**JMY Junction mediating and regulatory protein, p53 cofactor, Chlorocebus sabaeus [A0A0D9RRU5]**

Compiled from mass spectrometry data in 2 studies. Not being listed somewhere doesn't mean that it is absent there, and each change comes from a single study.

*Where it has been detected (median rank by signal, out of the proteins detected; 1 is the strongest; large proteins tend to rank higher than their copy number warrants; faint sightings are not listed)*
• Vero E6 cells: #2100 of 4000 (1 study)
• Vero E6 cells (Chlorocebus sabaeus with Severe acute respiratory syndrome coronavirus 2): #2300 of 4300 (1 study)
• COS-7 cells: #3400 of 7900 (1 study)